## Dual specificity mitogen-activated protein kinase kinase 7 (MAP2K7) in Homo sapiens

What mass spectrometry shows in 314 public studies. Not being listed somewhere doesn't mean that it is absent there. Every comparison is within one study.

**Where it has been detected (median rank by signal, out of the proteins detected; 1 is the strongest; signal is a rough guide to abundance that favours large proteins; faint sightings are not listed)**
* placenta barrier model: rank 480 of 7000 (1 study)
* HEL cells: rank 1400 of 5500 (1 study)
* skull: rank 1100 of 3300 (1 study)
* bone marrow plasma cells: rank 1800 of 5900 (1 study)
* D283 Med cells: rank 2600 of 9600 (1 study)
* midbrain organoids: rank 2100 of 6300 (1 study)
* colorectal cancer organoids: rank 2400 of 6200 (1 study)
* pelvis: rank 2200 of 5400 (1 study)
* HFFF-TERT fibroblasts (Homo sapiens with Human betaherpesvirus 5): rank 2700 of 7800 (1 study)
* iPSC-derived cardiomyocytes: rank 2900 of 8600 (2 studies, 1200 to 4600)
* cancer cell lines: rank 2600 of 6900 (2 studies, 2000 to 3200)
* LS174T cells: rank 2500 of 6000 (1 study)
* mesangial cells: rank 2700 of 6800 (1 study)
* HFFF2 cells (Homo sapiens with Human betaherpesvirus 5): rank 2700 of 6800 (1 study)
* 22Rv1 cells: rank 2600 of 6000 (2 studies, 2000 to 3200)
* DAOY cells: rank 2800 of 7000 (1 study)
* induced pluripotent stem cells: rank 3000 of 7800 (11 studies, middle half 2800 to 3800)
* RC-K8 cells: rank 3000 of 7800 (1 study)
* HMy2.C1R cells: rank 3000 of 7700 (1 study)
* HEK293 Flp-In cells: rank 3200 of 8400 (1 study)
* Flp-In T-REx 293 cells: rank 3200 of 8300 (1 study)
* neutrophils: rank 2400 of 5000 (1 study)
* ovarian tumor: rank 3300 of 8900 (1 study)
* skull bone marrow: rank 2300 of 4300 (1 study)
* iPSC-derived neurons: rank 3000 of 7500 (4 studies, 2700 to 3600)
* HL-60 cells: rank 2600 of 5500 (4 studies, 2200 to 3700)
* Flp-In 293 cells: rank 3100 of 7700 (1 study)
* ARPE-19 cells: rank 2900 of 6600 (2 studies, 1500 to 4300)
* CD4+ CAR-T cells: rank 2600 of 5100 (1 study)
* tumor pericytes: rank 2700 of 5600 (1 study)
* embryoid bodies: rank 3100 of 7200 (1 study)
* prefrontal cortex: rank 3400 of 8500 (1 study)
* neural stem cells: rank 3400 of 8400 (2 studies, 2700 to 4000)
* CHME3 cells: rank 2300 of 3800 (1 study)
* iPSC-derived dopaminergic neurons: rank 3500 of 8800 (1 study)
* NCI-H660 cells: rank 3600 of 9500 (1 study)
* NCI-H1568 cells: rank 3300 of 7200 (1 study)
* embryonic stem cells: rank 3500 of 8100 (4 studies, 3200 to 4300)
* KM12L4a cells: rank 2900 of 5600 (1 study)
* Ishikawa cells: rank 3200 of 6800 (1 study)
* T-ALL cells: rank 3400 of 7500 (1 study)
* telencephalic organoids: rank 3100 of 5900 (1 study)
* osteoblasts: rank 3400 of 7100 (1 study)
* UT-7 cells: rank 3100 of 5900 (1 study)
* induced neurons: rank 3500 of 7600 (3 studies, 3400 to 4200)
* OV81.2 cells: rank 3400 of 7200 (1 study)
* OPM-2 cells: rank 3700 of 8100 (1 study)
* JeKo-1 cells: rank 3000 of 5500 (1 study)
* osteosarcoma cells: rank 3500 of 7100 (1 study)
* pelvis bone marrow: rank 3000 of 5500 (1 study)
* 293T cells: rank 3600 of 7600 (1 study)
* NALM-6 cells: rank 3700 of 8100 (1 study)
* 293T cells (Homo sapiens with Severe acute respiratory syndrome coronavirus 2): rank 3600 of 7600 (1 study)
* entorhinal cortex: rank 2900 of 4800 (1 study)
* MM.1S cells: rank 3000 of 5400 (7 studies, 2500 to 3700)
* HEK293T cells: rank 3500 of 7100 (20 studies, middle half 3300 to 3900)
* A375 cells: rank 3800 of 8500 (2 studies, 3000 to 4700)
* LM2 cells: rank 3600 of 7400 (1 study)
* bone marrow mesenchymal stem cells: rank 3500 of 7100 (1 study)
* cancer-associated fibroblasts: rank 3400 of 6700 (2 studies, 2500 to 4400)
* giant cell tumor of bone cells: rank 3500 of 7000 (1 study)
* LP-1 cells: rank 3800 of 8100 (1 study)
* trophectoderm-like cells: rank 3900 of 8600 (1 study)
* OCI-AML5 cells: rank 3200 of 5900 (1 study)
* SUM159PT cells: rank 3500 of 6800 (2 studies, 2800 to 4200)
* perirhinal cortex: rank 3000 of 4900 (1 study)
* QBI-293 cells: rank 3600 of 7000 (1 study)
* KM12 cells: rank 3200 of 5500 (2 studies, 2100 to 4300)
* thoracic aorta: rank 3600 of 6800 (1 study)
* bronchial epithelial cells: rank 3200 of 5500 (1 study)
* blastocyst: rank 3300 of 5800 (1 study)
* medulloblastoma: rank 4000 of 8200 (1 study)
* U1 cells (Homo sapiens with Human immunodeficiency virus 1): rank 3500 of 6400 (1 study)
* Jurkat cells: rank 3800 of 7500 (9 studies, middle half 3600 to 4000)
* Huh7 cells: rank 3900 of 7900 (6 studies, 3800 to 4500)
* medulloblastoma tumor: rank 4000 of 8300 (1 study)
* LNCaP cells: rank 3600 of 6600 (3 studies, 2300 to 4500)
* Huh7 cells (Homo sapiens with MERS coronavirus): rank 3700 of 6900 (1 study)
* neural progenitor cells: rank 3800 of 7300 (3 studies, 3600 to 4600)
* H460 cells: rank 3600 of 6500 (1 study)
* NCI-H929 cells: rank 4100 of 8500 (1 study)
* OCI-AML3 cells: rank 3200 of 5200 (2 studies, 2800 to 3600)
* bronchial epithelial cells (Homo sapiens with Severe acute respiratory syndrome-related coronavirus): rank 3300 of 5400 (1 study)
* kidney tubular epithelial cells: rank 4300 of 9200 (1 study)
* Huh7 cells (Homo sapiens with Severe acute respiratory syndrome coronavirus 2): rank 3900 of 7600 (1 study)
* HEK293 cells: rank 3800 of 7200 (24 studies, middle half 3500 to 4200)
* T cells: rank 3300 of 5400 (1 study)
* HCT116 cells: rank 3700 of 6700 (15 studies, middle half 3400 to 3800)
* Kasumi-1 cells: rank 3500 of 5900 (1 study)
* lymphoma cell lines: rank 4300 of 9100 (1 study)
* K562 cells: rank 3800 of 6900 (16 studies, middle half 3100 to 4000)
* bronchial epithelial cells (Homo sapiens with Severe acute respiratory syndrome coronavirus 2): rank 3300 of 5400 (1 study)
* MEG-01 cells: rank 3900 of 7400 (1 study)
* MEL202 R625G-DEG cells: rank 4000 of 7900 (1 study)
* HAP1 cells: rank 3900 of 7200 (7 studies, 2800 to 5500)
* vertebra bone marrow: rank 3400 of 5400 (1 study)
* LS180 cells: rank 4800 of 11000 (1 study)
* mobilized peripheral blood CD34+ cells: rank 4200 of 8300 (1 study)
* HFFF2 cells: rank 3700 of 6700 (1 study)
* U2OS cells: rank 4200 of 8300 (4 studies, 3700 to 6500)
* white matter: rank 3800 of 6900 (1 study)
* substantia nigra: rank 3300 of 5200 (1 study)
* iPSC-derived neuronal cells: rank 4100 of 7600 (1 study)
* SET-2 cells: rank 3600 of 5900 (1 study)
* A549-ACE2 cells (Homo sapiens with Severe acute respiratory syndrome coronavirus 2): rank 3300 of 5200 (1 study)
* SKOV3-IP1 cells: rank 3700 of 6300 (1 study)
* prostate cancer cells: rank 4600 of 9600 (1 study)
* OECM-1 cells: rank 3800 of 6700 (1 study)
* RKO cells: rank 4000 of 7200 (2 studies, 3800 to 4100)
* LNCaP AI cells: rank 3900 of 6700 (1 study)
* PANC-1 cells: rank 4200 of 7800 (1 study)
* BT-549 cells: rank 4000 of 7200 (2 studies, 3800 to 4200)
* patient-derived tumoroids: rank 3900 of 6600 (1 study)
* foreskin fibroblasts: rank 4000 of 7200 (1 study)
* JJN-3 cells: rank 4400 of 8400 (1 study)
* stem cell-derived cerebral organoids: rank 3600 of 5600 (1 study)
* CA1 region of hippocampus: rank 3500 of 5300 (1 study)
* AsPC-1 cells: rank 3900 of 6700 (1 study)
* LM3 cells: rank 3500 of 5300 (1 study)
* PLB-985 cells: rank 3700 of 5900 (1 study)
* temporal cortex: rank 3500 of 5300 (1 study)
* KG-1a cells: rank 3700 of 6000 (1 study)
* A549-ACE2 cells: rank 3500 of 5100 (1 study)
* T-REx-293 cells: rank 4100 of 7100 (2 studies, 3300 to 4900)
* EOL-1 cells: rank 3700 of 5900 (1 study)
* IMR-90 cells: rank 4200 of 7500 (1 study)
* KG-1 cells: rank 3800 of 6000 (1 study)
* 1321N1 cells: rank 5100 of 11000 (1 study)
* U-937 cells: rank 3900 of 6400 (3 studies, 3500 to 4400)
* hippocampus: rank 3600 of 5300 (1 study)
* CD4+ T cells: rank 4300 of 7700 (2 studies, 3300 to 5300)
* SK-N-BE(2) cells: rank 4000 of 6600 (2 studies, 3500 to 4500)
* MV4-11 cells: rank 4100 of 7000 (4 studies, 3900 to 5100)
* colorectal tumor: rank 5000 of 10000 (1 study)
* MDA-MB-468 cells: rank 4700 of 8800 (2 studies, 4300 to 5100)
* leukemic stem/progenitor cells: rank 4400 of 7800 (1 study)
* GP2d cells: rank 3900 of 6200 (1 study)
* A2780 cells: rank 4400 of 7600 (2 studies, 3600 to 5100)
* K029A cells: rank 4100 of 6600 (1 study)
* organotypic epidermis: rank 4100 of 6700 (1 study)
* BLM cells: rank 4400 of 7700 (1 study)
* ovarian clear cell carcinoma cells: rank 3900 of 6100 (1 study)
* COR-L24 cells: rank 4600 of 8500 (1 study)
* Ramos cells: rank 4200 of 6800 (1 study)
* OVCAR-8 cells: rank 4000 of 6300 (2 studies)
* urothelial cells: rank 4400 of 7500 (1 study)
* NB4 cells: rank 3900 of 6000 (1 study)
* HaCaT cells: rank 4600 of 8400 (3 studies, 4500 to 6400)
* prostate cancer organoids: rank 4300 of 7100 (1 study)
* SKM-1 cells: rank 3900 of 6000 (1 study)
* urothelial cells (Homo sapiens with BK polyomavirus): rank 4400 of 7500 (1 study)
* T47D cells: rank 4100 of 6400 (2 studies, 4000 to 4100)
* lentoid bodies: rank 4800 of 8700 (1 study)
* SK-MEL-147 cells: rank 4600 of 8000 (1 study)
* MOLM-13 cells: rank 3900 of 5800 (3 studies, 2200 to 5300)
* PL-21 cells: rank 3900 of 5700 (1 study)
* MCF-7 cells: rank 4500 of 7800 (9 studies, middle half 4300 to 4900)
* PSN1 cells: rank 4800 of 8900 (1 study)
* SK-N-BE(2) cells (Homo sapiens with Human alphaherpesvirus 3): rank 3800 of 5600 (1 study)
* VL-17A cells: rank 4000 of 6100 (1 study)
* VCaP cells: rank 4300 of 7100 (1 study)
* Huh7 cells (Homo sapiens with SARS coronavirus): rank 4100 of 6500 (1 study)
* SK-MEL-2 cells: rank 4200 of 6600 (1 study)
* cerebral organoids: rank 4500 of 7500 (3 studies, 4300 to 5100)
* Hep3B2.1-7 cells: rank 4200 of 6600 (1 study)
* NCI-H1975 cells: rank 4600 of 7900 (1 study)
* SW480 cells: rank 4800 of 8500 (3 studies, 4500 to 5600)
* HEL92.1.7 cells: rank 4000 of 5800 (1 study)
* colon cancer cells: rank 4100 of 6100 (1 study)
* NCI-H292 cells: rank 4000 of 6000 (1 study)
* LPS141 cells: rank 4300 of 6600 (1 study)
* MFM223 and MDA-MB-231 cells: rank 4400 of 6900 (1 study)
* SNU-423 cells: rank 4300 of 6600 (1 study)
* H1299 cells: rank 4600 of 7500 (2 studies, 4200 to 5000)
* Caco-2 cells: rank 4500 of 7400 (1 study)
* Caco-2 cells (Homo sapiens with Severe acute respiratory syndrome coronavirus 2): rank 4600 of 7400 (1 study)
* PC-3 cells: rank 4600 of 7500 (4 studies, 2600 to 5600)
* GSC456 glioblastoma stem cells: rank 4500 of 7000 (1 study)
* SK-MEL-28 cells: rank 5600 of 11000 (1 study)
* MDA-MB-231 cells: rank 5000 of 8500 (6 studies, 4200 to 6400)
* MIA PaCa-2 cells: rank 4800 of 7800 (2 studies, 3700 to 5900)
* SH-SY5Y cells: rank 4800 of 8000 (10 studies, middle half 3800 to 4900)
* HT-29 cells: rank 5000 of 8300 (4 studies, 4300 to 5500)
* LX-2 cells: rank 4700 of 7300 (2 studies, 4200 to 5100)
* MD55A3 cells: rank 4800 of 7700 (1 study)
* A549 cells (Homo sapiens with Simian adenovirus Y25 with Severe acute respiratory syndrome coronavirus 2): rank 4400 of 6400 (1 study)
* HMC3 cells: rank 5000 of 8200 (1 study)
* Calu-3 cells (Homo sapiens with Severe acute respiratory syndrome coronavirus 2): rank 4800 of 7400 (3 studies, 4500 to 5100)
* A549 cells: rank 4800 of 7400 (8 studies, middle half 4500 to 5300)
* A431 cells: rank 4900 of 8000 (2 studies, 4800 to 5100)
* skin organoid epidermis: rank 4700 of 7100 (1 study)
* HepG2 cells: rank 5000 of 8200 (5 studies, 4600 to 5600)
* fibroblasts (Homo sapiens with human cytomegalovirus): rank 4500 of 6600 (1 study)
* MCF10A cells: rank 4800 of 7400 (3 studies, 340 to 5900)
* cultured cancer cells: rank 5100 of 8300 (1 study)
* SW620 cells: rank 5000 of 7900 (1 study)
* umbilical vein endothelial cells: rank 4600 of 6700 (1 study)
* pancreatic cancer cells: rank 4700 of 7000 (2 studies, 4000 to 5400)
* TT cells: rank 5100 of 8100 (1 study)
* SW1463 cells: rank 5300 of 8600 (1 study)
* renal proximal tubular epithelial cells (Homo sapiens with BK polyomavirus): rank 4900 of 7500 (1 study)
* lung: rank 5600 of 9800 (2 studies, 5200 to 6000)
* renal proximal tubular epithelial cells: rank 4900 of 7500 (1 study)
* KCNR cells: rank 5300 of 8700 (1 study)
* fibroblasts: rank 4800 of 7000 (2 studies, 4700 to 4900)
* fibroblasts (Homo sapiens with Murine respirovirus): rank 5000 of 7300 (1 study)
* retinal pigment epithelium: rank 4900 of 7100 (1 study)
* iPSC-derived neural cells: rank 5300 of 8300 (1 study)
* LS1034 cells: rank 5200 of 7900 (1 study)
* BE(2)-C cells: rank 5100 of 7400 (1 study)
* OCI-Ly1 cells: rank 5300 of 7900 (1 study)
* A549 cells (Homo sapiens with Influenza A virus): rank 5600 of 8800 (2 studies, 5400 to 5900)
* Merkel cell carcinoma xenograft tumor (Homo sapiens with Mus musculus): rank 6300 of 11000 (1 study)
* MAST109 cells: rank 5700 of 8700 (1 study)
* HT-1080 cells: rank 5700 of 8900 (1 study)
* NCI-H2030 cells: rank 5500 of 7900 (1 study)
* KYSE-270 cells: rank 5800 of 8300 (1 study)
* Mast97 cells: rank 6000 of 8700 (1 study)
* iPSC-derived macrophages: rank 6300 of 9100 (1 study)

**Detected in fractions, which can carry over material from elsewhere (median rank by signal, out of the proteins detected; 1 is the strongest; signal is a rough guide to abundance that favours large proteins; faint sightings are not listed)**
* HEK293 cells, polysome fractions 9-10: rank 680 of 2900 (1 study)
* angular gyrus, sarkosyl-insoluble fraction: rank 1400 of 7500 (1 study)

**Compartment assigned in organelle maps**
* cytosol: NCI-H1568 cells, NCI-H2009 cells, NCI-H727 cells
* nucleus: U2OS cells

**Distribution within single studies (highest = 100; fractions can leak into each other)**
* haematopoietic and lymphoid cancer cell lines 100, kidney cancer cell lines 68, prostate cancer cell lines 65, breast cancer cell lines 61, down to upper aerodigestive tract cancer cell lines 34
* HCC1187 cells 100, HCC1569 cells 68, SK-BR-3 cells 67, LCC2 cells 64, down to HCC70 cells 45
* induced pluripotent stem cells 100, embryoid bodies 75, foreskin fibroblasts 50
* induced pluripotent stem cells 100, RKO cells 68, HT-29 cells 45
* embryonic stem cells 100, embryoid bodies 80, foreskin fibroblasts 52
* UT-7 cells 100, OCI-AML5 cells 89, Kasumi-1 cells 74, OCI-AML3 cells 72, down to THP-1 cells 26
* COR-L24 cells 100, TT cells 68, KYSE-270 cells 37, SU.86.86 cells 20
* HEK293T cells 100, Jurkat cells 82, CAL-33 cells 51, SK-N-AS cells 38
* pelvis 100, skull 61, vertebra 30
* Hep3B cells 100, PH5CH hepatocytes 92, Huh7 cells 70, HuH-6 cells 59, down to SNU-387 cells 22
* SK-MEL-2 cells 100, Jurkat cells 96, K562 cells 85, BLM cells 75, down to NCI-H2030 cells 38
* Hep3B cells 100, PH5CH cells 91, PH5CM-LTb1 cells 78, PH5CH-LTm cells 71, down to SNU-387 cells 22

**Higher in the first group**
* CR-1-31-B (10 nM, 36 h) vs DMSO — human A375 melanoma cells — 1.7× (n=4)
* day 14 of neuronal induction vs undifferentiated iPSCs — human iPSC-derived cells carrying doxycycline-inducible NGN2, cultured feeder-free — 1.7× (n=3)
* iPSC 201B7 vs parental dermal fibroblasts — human induced pluripotent stem cells 201B7 vs human dermal fibroblasts HDF1388 in culture — 3× (n=3)
* chronic BRAF-inhibitor resistant vs parental, both DMSO-treated — human K029A melanoma cells — 1.5× (n=3)
* cisplatin-resistant vs cisplatin-sensitive — human MDA-MB-231 triple-negative breast cancer cells — 1.6× (n=3)
* cisplatin-resistant vs cisplatin-sensitive — human MDA-MB-231 triple-negative breast cancer cells — 1.7× (n=3)

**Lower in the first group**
* BRAF-inhibitor-resistant A375R vs parental A375, both DMSO-treated — BRAF-inhibitor-resistant human A375R melanoma cells selected with PLX4032 vs human A375 melanoma cells — quantified only in A375 DMSO (n=4)
* Y-39983 ROCK inhibitor (1 µM, 48 h) vs vehicle control — human ARPE-19 retinal pigment epithelial cells — 2.1× (n=3)
* day 43 vs day 0 of differentiation — human cerebral organoids derived from stem cells — 1.3× (n=4)
* day 70 vs day 0 of differentiation — human cerebral organoids derived from stem cells — 1.4× (n=4)
* day 120 vs day 0 of differentiation — human cerebral organoids derived from stem cells — 1.5× (n=4)
* cortical organoids (IDMA medium) vs undifferentiated iPSCs — 10-week cortical organoids differentiated from human induced pluripotent stem cells vs human induced pluripotent stem cells (UCLiOO017-A-1 line) — 3× (n=3)
* cortical organoids (BrainPhys medium) vs undifferentiated iPSCs — 10-week cortical organoids differentiated from human induced pluripotent stem cells vs human induced pluripotent stem cells (UCLiOO017-A-1 line) — 2.7× (n=3)
* gefitinib-resistant HCC827/GR vs parental HCC827 — human HCC827 lung adenocarcinoma cells — 1.6× (n=3)
* 15 µM BI8626 (24 h) vs DMSO vehicle — human HEK293T cells — 2× (n=4)
* MG132 vs DMSO in complete medium — human HEK293T cells — 2.6× (n=4)
* MG132 vs DMSO in cysteine-free medium — human HEK293T cells — 1.6× (n=4)
* vaccinia virus 8 h vs 18 h mock — human HFFF-TERT fibroblasts — 1.4× (n=3)
* narciclasine (24 h) vs DMSO — human HMC3 microglial cells — 1.6× (n=3)
* day 4 vs day 0 of neuronal differentiation — H9 human embryonic stem cells differentiating into induced neurons by NGN2 induction — 1.3× (n=2)
* day 60 vs day 5 of maturation, wild type — human iPSC-derived cardiomyocytes — 7.2× (n=3)
* day 60 vs day 5 of maturation, cTnC D65A mutant — human iPSC-derived cardiomyocytes — 1.5× (n=3)
* iPSC-derived endothelial cells (day 21) vs undifferentiated iPSCs — human iPSC-derived endothelial cells vs human induced pluripotent stem cells — 2.1× (n=3)
* day 7 of neuronal differentiation vs undifferentiated iPSCs — human KOLF2.1J iPSCs differentiated into neurons in culture — 1.8× (n=5)
* day 28 of neuronal differentiation vs undifferentiated iPSCs — human KOLF2.1J iPSCs differentiated into neurons in culture — 1.6× (n=5)
* day 1 vs day 0 of doxycycline-induced NGN3 differentiation — human NGN3-inducible iPSC-derived neurons (NGN3m line) differentiated in culture — 1.9× (n=3)
* day 7 of differentiation vs day 0 iPSCs — human Ff-I01 iPSCs differentiated into hepatocyte-like cells in 2D culture — 1.4× (n=3)
* day 9 of differentiation vs day 0 iPSCs — human Ff-I01 iPSCs differentiated into hepatocyte-like cells in 2D culture — 1.7× (n=3)
* day 11 of differentiation vs day 0 iPSCs — human Ff-I01 iPSCs differentiated into hepatocyte-like cells in 2D culture — 1.8× (n=3)
* day 13 of differentiation vs day 0 iPSCs — human Ff-I01 iPSCs differentiated into hepatocyte-like cells in 2D culture — 2.4× (n=3); this study has 2 more such comparisons
* pitavastatin (24 h) vs DMSO, in BRAF-inhibitor resistant cells — human K029A melanoma cells — 1.5× (n=3)
* MALAT1 knockdown vs negative control — human LM3 hepatocellular carcinoma cells — quantified only in control (n=3)
* STARD7 shRNA knockdown vs control shRNA — human MCF7 breast cancer cells — 1.7× (n=3)
* palbociclib (7 days) vs DMSO, in serum-containing medium — human MDA-MB-231 breast cancer cells — 1.5× (n=2)
* E14 (1 µM, 18 h) vs DMSO — human MM.1S multiple myeloma cells — 2.1× (n=4)
* doxycycline-induced CDS2 knockout vs DMSO vehicle — human OMM2.5 uveal melanoma cells expressing Cas9 with a doxycycline-inducible CDS2 sgRNA — 1.3× (n=3)
* PRLX-93936 (500 nM, 10 h) vs DMSO — human PANC-1 pancreatic cancer cells — 1.5× (n=3)
* 500 nM brequinar (7 days) vs DMSO — human PaTu-8902 pancreatic cancer cells — 1.6× (n=3)
* 5 uM brequinar (7 days) vs DMSO — human PaTu-8902 pancreatic cancer cells — 1.7× (n=3)
* day 3 vs day 0 of neuronal induction, 2D culture — human ReNcell neural stem cells differentiated into neurons — 1.4× (n=2)
* day 18 vs day 0 of neuronal induction, 2D culture — human ReNcell neural stem cells differentiated into neurons — 1.4× (n=2)
* 500 nM decitabine vs untreated — human SKOV3-IP1 ovarian cancer cells — 3× (n=3)
* SW620 vs SW480 cells — human SW620 colorectal adenocarcinoma cells vs human SW480 colorectal adenocarcinoma cells — 1.4× (n=3)

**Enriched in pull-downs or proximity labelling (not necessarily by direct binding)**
* TwinStrep-AMPK alpha1 pull-down vs vector control pull-down — Strep affinity pull-downs from human HEK293T cells — 5.7× (n=3)

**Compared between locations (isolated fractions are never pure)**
* nucleus vs cytosol, resting cells — Homo sapiens CD4+ T cells — 2.4× lower (n=3)
* fibroblasts vs iPSCs — Homo sapiens — 1.8× lower (n=3)
* foreskin fibroblasts vs H9 embryonic stem cells — Homo sapiens — 1.3× lower (n=3)
* foreskin fibroblasts vs HS980 embryonic stem cells — Homo sapiens — 1.9× lower (n=3)
* HepG2 cells vs PH5CH hepatocytes — Homo sapiens — 2.2× lower (n=3)
* HLE cells vs PH5CH hepatocytes — Homo sapiens — 2.8× lower (n=3)
* HT-29 cells vs iPSCs — Homo sapiens — 2.1× lower (n=3)
* nucleus vs cytosol — human neural stem cells — 1.8× lower (n=4)
* RKO cells vs iPSCs — Homo sapiens — 1.4× lower (n=3)

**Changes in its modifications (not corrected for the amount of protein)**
* S35 phosphorylation (O14733): 10% serum (10 min) vs untreated — human cardiac myocytes (HCM) in culture — 6× lower (n=4)
* S35 phosphorylation (O14733): 10 µM L41 (72 h) vs untreated — human U251 glioblastoma cells — 1.5× higher (n=4)
* S403 phosphorylation (O14733): lapatinib (2 h) vs DMSO — human OE19 oesophageal adenocarcinoma cells — 7.1× higher (n=3)
* S53 phosphorylation (O14733): 10% serum (10 min) vs untreated — human MIA PaCa-2 cells — 5.5× lower (n=4)
* S61 phosphorylation (O14733): 10% serum (10 min) vs untreated — human cardiac myocytes (HCM) in culture — 6.3× higher (n=4)
* T42 phosphorylation (O14733): 10% serum (10 min) vs untreated — human BT-474 cells — 1.6× lower (n=4)
* T42 phosphorylation (O14733): 10% serum (10 min) vs untreated — human cardiac myocytes (HCM) in culture — 51× lower (n=4)
* T42 phosphorylation (O14733): 10% serum (10 min) vs untreated — human HaCaT cells — 4.3× lower (n=4)
* T66 phosphorylation (O14733): 10% serum (10 min) vs untreated — human cardiac myocytes (HCM) in culture — 6× lower (n=4)